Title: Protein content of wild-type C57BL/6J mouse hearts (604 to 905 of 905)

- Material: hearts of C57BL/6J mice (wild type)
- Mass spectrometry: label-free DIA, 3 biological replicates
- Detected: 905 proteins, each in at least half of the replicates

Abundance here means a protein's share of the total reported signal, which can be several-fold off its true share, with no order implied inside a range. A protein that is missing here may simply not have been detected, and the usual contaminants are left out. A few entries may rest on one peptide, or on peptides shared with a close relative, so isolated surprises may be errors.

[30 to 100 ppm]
4-aminobutyrate aminotransferase, mitochondrial (Abat) [P61922]; ATP-binding cassette sub-family C member 12 (Abcc12) [Q80WJ6]; ATP-binding cassette sub-family C member 9 (Abcc9) [P70170]; ATP-binding cassette sub-family D member 3 (Abcd3) [P55096]; Costars family protein ABRACL (Abracl) [Q4KML4]; Cytoplasmic aconitate hydratase (Aco1) [P28271]; Adenylate kinase 4, mitochondrial (Ak4) [Q9WUR9]; Aflatoxin B1 aldehyde reductase member 2 (Akr7a2) [Q8CG76]; RAC-alpha serine/threonine-protein kinase (Akt1) [P31750]; Alpha-aminoadipic semialdehyde dehydrogenase (Aldh7a1) [Q9DBF1]; Annexin A3 (Anxa3) [O35639]; Annexin A7 (Anxa7) [Q07076]; ADP-ribosylation factor 3 (Arf3/Arf1) [P61205]; ADP-ribosylation factor-like protein 8A (Arl8a/Arl8b) [Q8VEH3]; Actin-related protein 2/3 complex subunit 4 (Arpc4) [P59999]; Ecto-ADP-ribosyltransferase 3 (Art3) [Q8R2G4]; Argininosuccinate lyase (Asl) [Q91YI0]; Isoaspartyl peptidase/L-asparaginase (Asrgl1) [Q8C0M9]; ATP synthase F(0) complex subunit j, mitochondrial (Atp5mj) [P56379]; Bromodomain adjacent to zinc finger domain protein 2A (Baz2a) [Q91YE5]; 2-oxoisovalerate dehydrogenase subunit beta, mitochondrial (Bckdhb) [Q6P3A8]; Bcl-2-like protein 13 (Bcl2l13) [P59017]; Mitochondrial chaperone BCS1 (Bcs1l) [Q9CZP5].
Carbonic anhydrase 3 (Ca3) [P16015]; Voltage-dependent P/Q-type calcium channel subunit alpha-1A (Cacna1a) [P97445]; Calmodulin-1 (Calm1/Calm2/Calm3) [P0DP26]; Cullin-associated NEDD8-dissociated protein 1 (Cand1) [Q6ZQ38]; Cullin-associated NEDD8-dissociated protein 2 (Cand2) [Q6ZQ73]; Calpastatin (Cast) [P51125]; Caveolae-associated protein 4 (Cavin4) [A2AMM0]; Carbonyl reductase [NADPH] 2 (Cbr2) [P08074]; T-complex protein 1 subunit gamma (Cct3) [P80318]; T-complex protein 1 subunit delta (Cct4) [P80315]; CD81 antigen (Cd81) [P35762]; Carboxylesterase 1D (Ces1d) [Q8VCT4]; Cofilin-2 (Cfl2) [P45591]; CDGSH iron-sulfur domain-containing protein 1 (Cisd1) [Q91WS0]; Clusterin (Clu) [Q06890]; CCHC-type zinc finger nucleic acid binding protein (Cnbp) [P53996]; Collagen alpha-1(VI) chain (Col6a1) [Q04857]; Collagen alpha-2(VI) chain (Col6a2) [Q02788]; Cytochrome c oxidase subunit 7B, mitochondrial (Cox7b) [P56393]; Carbamoyl-phosphate synthase [ammonia], mitochondrial (Cps1) [Q8C196]; NADH-cytochrome b5 reductase 3 (Cyb5r3) [Q9DCN2]; Cytochrome P450 2D10 (Cyp2d10) [P24456]; Aspartate--tRNA ligase, cytoplasmic (Dars1) [Q922B2].
Acyl-CoA-binding protein (Dbi) [P31786]; Spliceosome RNA helicase Ddx39b (Ddx39b) [Q9Z1N5]; Dehydrogenase/reductase SDR family member 7C (Dhrs7c) [Q8CHS7]; DnaJ homolog subfamily A member 2 (Dnaja2) [Q9QYJ0]; Desmoglein-2 (Dsg2) [O55111]; Elongation factor 1-delta (Eef1d) [P57776]; Eukaryotic translation initiation factor 1 (Eif1) [P48024]; Echinoderm microtubule-associated protein-like 2 (Eml2) [Q7TNG5]; Endonuclease G, mitochondrial (Endog) [O08600]; Protein FAM162A (Fam162a) [Q9D6U8]; Fibrillin-1 (Fbn1) [Q61554]; Filamin-A (Flna) [Q8BTM8]; Rab GDP dissociation inhibitor beta (Gdi2) [Q61598]; Elongation factor G, mitochondrial (Gfm1) [Q8K0D5]; Glycerol kinase (Gk) [Q64516]; Glutaredoxin-1 (Glrx) [Q9QUH0]; Guanine nucleotide-binding protein G(I)/G(S)/G(T) subunit beta-2 (Gnb2) [P62880]; Glycerol-3-phosphate dehydrogenase [NAD(+)], cytoplasmic (Gpd1) [P13707]; Glutamate receptor ionotropic, NMDA 2B (Grin2b) [Q01097]; Gelsolin (Gsn) [P13020]; Glutathione S-transferase A4 (Gsta4) [P24472]; Hemoglobin subunit alpha (Hba) [P01942]; Helicase POLQ-like (Helq) [Q2VPA6].
Protein-cysteine N-palmitoyltransferase HHAT-like protein (Hhatl) [Q9D1G3]; Adenosine 5'-monophosphoramidase HINT2 (Hint2) [Q9D0S9]; Heterogeneous nuclear ribonucleoprotein H (Hnrnph1/Hnrnpf) [O35737]; Heterogeneous nuclear ribonucleoprotein K (Hnrnpk) [P61979]; Heterogeneous nuclear ribonucleoprotein U (Hnrnpu) [Q8VEK3]; Haptoglobin (Hp) [Q61646]; Lysine-specific demethylase hairless (Hr) [Q61645]; E3 ubiquitin-protein ligase HUWE1 (Huwe1) [Q7TMY8]; Ig gamma-2A chain C region, A allele (Ighg/Ighg2a) [P01863]; Ig gamma-1 chain C region secreted form (Ighg1) [P01868]; Immunoglobulin heavy constant gamma 3 (Ighg3) [A0A075B5P5]; Integrin beta-1 (Itgb1) [P09055]; Inter-alpha-trypsin inhibitor heavy chain H1 (Itih1) [Q61702]; Junctophilin-2 (Jph2) [Q9ET78]; L-2-hydroxyglutarate dehydrogenase, mitochondrial (L2hgdh) [Q91YP0]; Laminin subunit gamma-1 (Lamc1) [P02468]; Leucyl-cystinyl aminopeptidase (Lnpep) [Q8C129]; Lactotransferrin (Ltf) [P08071]; Acyl-protein thioesterase 1 (Lypla1) [P97823]; Membrane-associated guanylate kinase, WW and PDZ domain-containing protein 2 (Magi2) [Q9WVQ1]; Amine oxidase [flavin-containing] B (Maob) [Q8BW75]; Mitochondrial antiviral-signaling protein (Mavs) [Q8VCF0]; Methylmalonyl-CoA epimerase, mitochondrial (Mcee) [Q9D1I5].
Magnesium-dependent phosphatase 1 (Mdp1) [Q9D967]; Monoglyceride lipase (Mgll) [O35678]; Microsomal glutathione S-transferase 1 (Mgst1) [Q91VS7]; Muscular LMNA-interacting protein (Mlip) [Q5FW52]; Mannose-6-phosphate isomerase (Mpi) [Q924M7]; Large ribosomal subunit protein bL12m (Mrpl12) [Q9DB15]; NADH-ubiquinone oxidoreductase chain 3 (mt-Nd3) [P03899]; NADH-ubiquinone oxidoreductase chain 4 (Mtnd4) [P03911]; Myosin-11 (Myh11) [O08638]; Non-SMC condensin I complex, subunit G (Ncapg) [E9PWG6]; Ubiquitin-like protein NEDD8 (Nedd8) [P29595]; Nidogen-1 (Nid1) [P10493]; Omega-amidase NIT2 (Nit2) [Q9JHW2]; NAD(P)H dehydrogenase [quinone] 1 (Nqo1) [Q64669]; Ribosyldihydronicotinamide dehydrogenase [quinone] (Nqo2) [Q9JI75]; Olfactory receptor family 51 subfamily AB member 3 (Or51ab3) [E9PYB4]; Beta-parvin (Parvb) [Q9ES46]; Protein disulfide-isomerase A3 (Pdia3) [P27773]; [Pyruvate dehydrogenase (acetyl-transferring)] kinase isozyme 1, mitochondrial (Pdk1) [Q8BFP9]; Phosphatidylinositol-binding clathrin assembly protein (Picalm) [Q7M6Y3]; GPI-anchor transamidase component PIGS (Pigs) [Q6PD26]; Presequence protease, mitochondrial (Pitrm1) [Q8K411]; cAMP-dependent protein kinase inhibitor beta (Pkib) [Q04758].
Plasminogen (Plg) [P20918]; Mitochondrial-processing peptidase subunit alpha (Pmpca) [Q9DC61]; Serine/threonine-protein phosphatase PP1-alpha catalytic subunit (Ppp1ca/Ppp1cb/Ppp1cc) [P62137]; Serine/threonine-protein phosphatase 2A catalytic subunit beta isoform (Ppp2cb/Ppp2ca) [P62715]; Prolyl endopeptidase (Prep) [Q9QUR6]; cAMP-dependent protein kinase catalytic subunit alpha (Prkaca) [P05132]; cAMP-dependent protein kinase type I-alpha regulatory subunit (Prkar1a) [Q9DBC7]; Proline rich 13 (Prr13) [E9PZX3]; Prostamide/prostaglandin F synthase (Prxl2b) [Q9DB60]; Proteasome subunit alpha type-2 (Psma2) [P49722]; Proteasome subunit alpha type-5 (Psma5) [Q9Z2U1]; Proteasome subunit beta type-2 (Psmb2) [Q9R1P3]; 26S proteasome non-ATPase regulatory subunit 8 (Psmd8) [Q9CX56]; Proteasome activator complex subunit 1 (Psme1) [P97371]; Pentatricopeptide repeat-containing protein 1, mitochondrial (Ptcd1) [Q8C2E4]; Prostaglandin reductase 2 (Ptgr2) [Q8VDQ1]; Peptidyl-tRNA hydrolase 2, mitochondrial (Ptrh2) [Q8R2Y8]; Peroxisomal membrane protein 2 (Pxmp2) [P42925]; Dihydropteridine reductase (Qdpr) [Q8BVI4]; Small ribosomal subunit protein RACK1 (Rack1) [P68040]; RNA-binding protein with multiple splicing (Rbpms) [Q9WVB0]; Ribonuclease inhibitor (Rnh1) [Q91VI7]; Large ribosomal subunit protein uL5 (Rpl11) [Q9CXW4].
Large ribosomal subunit protein uL13 (Rpl13a) [P19253]; Large ribosomal subunit protein eL30 (Rpl30) [P62889]; Large ribosomal subunit protein eL31 (Rpl31) [P62900]; Large ribosomal subunit protein uL18 (Rpl5) [P47962]; Large ribosomal subunit protein eL8 (Rpl7a) [P12970]; Large ribosomal subunit protein uL6 (Rpl9) [P51410]; Small ribosomal subunit protein uS9 (Rps16) [P14131]; Small ribosomal subunit protein eS8 (Rps8) [P62242]; Small ribosomal subunit protein uS4 (Rps9) [Q6ZWN5]; Ras suppressor protein 1 (Rsu1) [Q01730]; Small COPII coat GTPase SAR1A (Sar1a) [P36536]; Small COPII coat GTPase SAR1B (Sar1b) [Q9CQC9]; Septin-11 (Septin11/Septin8) [Q8C1B7]; Alpha-1-antitrypsin 1-1 (Serpina1a) [P07758]; Serine (or cysteine) peptidase inhibitor, clade B, member 6c (Serpinb6b) [F7B9A0]; Serpin H1 (Serpinh1) [P19324]; SH3 domain-binding glutamic acid-rich protein (Sh3bgr) [Q9WUZ7]; SRA stem-loop-interacting RNA-binding protein, mitochondrial (Slirp) [Q9D8T7]; Structural maintenance of chromosomes protein 3 (Smc3) [Q9CW03]; Alpha-synuclein (Snca) [O55042]; Spectrin beta chain, erythrocytic (Sptb) [P15508]; Hsc70-interacting protein (St13) [Q99L47]; Surfeit locus protein 4 (Surf4) [Q64310].
Synaptopodin 2-like protein (Synpo2l) [Q8BWB1]; Dual specificity testis-specific protein kinase 2 (Tesk2) [Q8VCT9]; Mitochondrial import inner membrane translocase subunit Tim13 (Timm13) [P62075]; Mitochondrial import inner membrane translocase subunit TIM50 (Timm50) [Q9D880]; Transketolase (Tkt) [P40142]; Talin-2 (Tln2) [Q71LX4]; Trimeric intracellular cation channel type A (Tmem38a) [Q3TMP8]; Target of Myb1 membrane trafficking protein (Tom1) [O88746]; Trafficking protein particle complex subunit 4 (Trappc4) [Q9ES56]; E3 ubiquitin-protein ligase TRIM9 (Trim9) [Q8C7M3]; Elongation factor Ts, mitochondrial (Tsfm) [Q9CZR8]; Tubulin beta-6 chain (Tubb6) [Q922F4]; Thioredoxin, mitochondrial (Txn2) [P97493]; Thioredoxin reductase 2, mitochondrial (Txnrd2) [Q9JLT4]; Ubiquitin-conjugating enzyme E2 D3 (Ube2d3/Ube2d2) [P61079]; Ubiquitin-conjugating enzyme E2 L3 (Ube2l3) [P68037]; Ubiquitin carboxyl-terminal hydrolase isozyme L4 (Uchl4/Uchl3) [P58321]; Vesicle-associated membrane protein-associated protein A (Vapa) [Q9WV55]; Zinc finger protein 668 (Znf668) [Q8K2R5].

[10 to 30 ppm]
sn-1-specific diacylglycerol lipase ABHD11 (Abhd11) [Q8K4F5]; Complex I assembly factor ACAD9, mitochondrial (Acad9) [Q8JZN5]; Alcohol dehydrogenase 1 (Adh1) [P00329]; Hydroxyacid-oxoacid transhydrogenase, mitochondrial (Adhfe1) [Q8R0N6]; Aldehyde dehydrogenase 1A1 (Aldh1a1) [P24549]; AP-2 complex subunit alpha-2 (Ap2a2) [P17427]; ATPase family AAA domain-containing protein 3A (Atad3a) [Q925I1]; V-type proton ATPase 116 kDa subunit a 1 (Atp6v0a1) [Q9Z1G4]; BAG family molecular chaperone regulator 3 (Bag3) [Q9JLV1]; Serine hydrolase BPHL (Bphl) [Q8R164]; Caveolin-1 (Cav1) [P49817]; T-complex protein 1 subunit zeta (Cct6a) [P80317]; Creatine kinase B-type (Ckb) [Q04447]; Catechol O-methyltransferase domain-containing protein 1 (Comtd1) [Q8BIG7]; Cytochrome c oxidase copper chaperone (Cox17) [P56394].
Cysteine-rich protein 2 (Crip2) [Q9DCT8]; Catenin alpha-3 (Ctnna3) [Q65CL1]; Cathepsin B (Ctsb) [P10605]; Cullin-5 (Cul5) [Q9D5V5]; Cytochrome P450 2U1 (Cyp2u1) [Q9CX98]; Cytochrome P450 4B1 (Cyp4b1) [Q64462]; 7-alpha-hydroxycholest-4-en-3-one 12-alpha-hydroxylase (Cyp8b1) [O88962]; Dynactin subunit 1 (Dctn1) [O08788]; Dynactin subunit 2 (Dctn2) [Q99KJ8]; ATP-dependent RNA helicase DDX3X (Ddx3x) [Q62167]; D-glutamate cyclase, mitochondrial (Dglucy) [Q8BH86]; Deoxyguanosine kinase, mitochondrial (Dguok) [Q9QX60]; Dystrophin (Dmd) [P11531]; Dynein axonemal assembly factor 1 (Dnaaf1) [Q9D2H9]; Aspartyl aminopeptidase (Dnpep) [Q9Z2W0].
Dystrobrevin alpha (Dtna) [Q9D2N4]; Dual specificity protein phosphatase 3 (Dusp3) [Q9D7X3]; Dynein light chain 2, cytoplasmic (Dynll2) [Q9D0M5]; Eukaryotic translation initiation factor 3 subunit A (Eif3a) [P23116]; ER membrane protein complex subunit 1 (Emc1) [Q8C7X2]; Protein 4.1 (Epb41) [P48193]; Steroid hormone receptor ERR1 (Esrra) [O08580]; FAD synthase (Flad1) [Q8R123]; Vitamin D-binding protein (Gc) [P21614]; Growth hormone receptor (Ghr) [P16882]; Alanine aminotransferase 1 (Gpt) [Q8QZR5]; Histone H2A.Z (H2az1/H2az2) [P0C0S6]; Heterogeneous nuclear ribonucleoprotein A3 (Hnrnpa3) [Q8BG05]; Heterogeneous nuclear ribonucleoprotein A/B (Hnrnpab) [Q99020]; Kinesin-1 heavy chain (Kif5b) [Q61768].
Importin subunit alpha-3 (Kpna4) [O35343]; La-related protein 1 (Larp1) [Q6ZQ58]; Plastin-2 (Lcp1) [Q61233]; Lipoprotein lipase (Lpl) [P11152]; Lumican (Lum) [P51885]; Matrin-3 (Matr3) [Q8K310]; Microfibril-associated glycoprotein 4 (Mfap4) [Q9D1H9]; Malonyl-CoA decarboxylase, mitochondrial (Mlycd) [Q99J39]; Stromelysin-1 (Mmp3) [P28862]; Large ribosomal subunit protein uL16m (Mrpl16) [Q99N93]; Cytochrome c oxidase subunit 1 (Mtco1) [P00397]; Major urinary protein 18 (Mup18/Mup17/Mup6/…) [A2BIM8]; Unconventional myosin-Ic (Myo1c) [Q9WTI7]; Myocardial zonula adherens protein (Myzap) [Q3UIJ9]; Nucleosome assembly protein 1-like 4 (Nap1l4) [Q78ZA7].
ATP-dependent (S)-NAD(P)H-hydrate dehydratase (Naxd) [Q9CZ42]; Deaminated glutathione amidase (Nit1) [Q8VDK1]; Mitochondrial coenzyme A diphosphatase NUDT8 (Nudt8) [Q9CR24]; OCIA domain-containing protein 1 (Ociad1) [Q9CRD0]; Alpha-1-acid glycoprotein 1 (Orm1) [Q60590]; Ubiquitin thioesterase OTUB1 (Otub1) [Q7TQI3]; Glycerol-3-phosphate phosphatase (Pgp) [Q8CHP8]; Protein PHTF1 (Phtf1) [Q9QZ09]; Pyridoxal phosphate homeostasis protein (Plpbp) [Q9Z2Y8]; Serine/threonine-protein phosphatase 6 regulatory subunit 3 (Ppp6r3) [Q922D4]; Prolargin (Prelp) [Q9JK53]; Proteasome activator complex subunit 2 (Psme2) [P97372]; Ras-related protein Rab-10 (Rab10) [P61027]; Ras-related C3 botulinum toxin substrate 3 (Rac3/Rac1/Rac2) [P60764]; Receptor expression-enhancing protein 5 (Reep5) [Q60870].
Large ribosomal subunit protein eL13 (Rpl13) [P47963]; Large ribosomal subunit protein eL19 (Rpl19) [P84099]; Small ribosomal subunit protein uS5 (Rps2) [P25444]; RNA transcription, translation and transport factor protein (RTRAF) [Q9CQE8]; Ryanodine receptor 1 (Ryr1) [E9PZQ0]; Sorting and assembly machinery component 50 homolog (Samm50) [Q8BGH2]; Saccharopine dehydrogenase-like oxidoreductase (Sccpdh) [Q8R127]; Septin-7 (Septin7) [O55131]; Serine protease inhibitor A3N (Serpina3n) [Q91WP6]; Splicing factor, proline- and glutamine-rich (Sfpq) [Q8VIJ6]; Sulfide:quinone oxidoreductase, mitochondrial (Sqor) [Q9R112]; Serine/arginine-rich splicing factor 10 (Srsf10) [Q9R0U0]; Lactosylceramide alpha-2,3-sialyltransferase (St3gal5) [O88829]; Stomatin (Stom) [P54116]; Stomatin-like protein 2, mitochondrial (Stoml2) [Q99JB2].
Fructose-2,6-bisphosphatase TIGAR (Tigar) [Q8BZA9]; Mitochondrial import inner membrane translocase subunit Tim23 (Timm23) [Q9WTQ8]; Mitochondrial import inner membrane translocase subunit TIM44 (Timm44) [O35857]; Transmembrane protein 143 (Tmem143) [Q8VD26]; Protein kish-A (Tmem167a) [Q9CR64]; Transmembrane protein 205 (Tmem205) [Q91XE8]; Tubulin alpha-8 chain (Tuba8) [Q9JJZ2]; Thioredoxin reductase 1, cytoplasmic (Txnrd1) [Q9JMH6]; Vesicle-associated membrane protein-associated protein B (Vapb) [Q9QY76]; Vitronectin (Vtn) [P29788]; Protein Wnt-5a (Wnt5a) [P22725]; 14-3-3 protein theta (Ywhaq) [P68254]; 14-3-3 protein zeta/delta (Ywhaz) [P63101].

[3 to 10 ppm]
RIKEN cDNA C030006K11 gene (C030006K11Rik) [Q9D1W4]; Adenylyl cyclase-associated protein 1 (Cap1) [P40124]; Coatomer subunit gamma-2 (Copg2/Copg1) [Q9QXK3]; Integral membrane protein 2B (Itm2b) [O89051]; Myotrophin (Mtpn) [P62774]; Myeloid-associated differentiation marker (Myadm) [O35682]; Nexilin (Nexn) [A0A0G2JEX1]; Proteasome subunit alpha type-6 (Psma6) [Q9QUM9].
SERPINE1 mRNA-binding protein 1 (Serbp1) [Q9CY58]; SWI/SNF complex subunit SMARCC1 (Smarcc1/Smarcc2) [P97496]; Alpha-1-syntrophin (Snta1) [Q61234]; TAR DNA-binding protein 43 (Tardbp) [Q921F2]; Trans-2,3-enoyl-CoA reductase-like (Tecrl) [Q8BFZ1]; Tensin-1 (Tns1) [E9Q0S6]; Xanthine dehydrogenase/oxidase (Xdh) [Q00519].

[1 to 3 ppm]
Mitochondrial peptide methionine sulfoxide reductase (Msra) [Q9D6Y7]; cAMP-dependent protein kinase type II-alpha regulatory subunit (Prkar2a/Prkar2b) [P12367]; Small ribosomal subunit protein eS28 (Rps28) [P62858]; Ubiquitin carboxyl-terminal hydrolase 15 (Usp15) [Q8R5H1].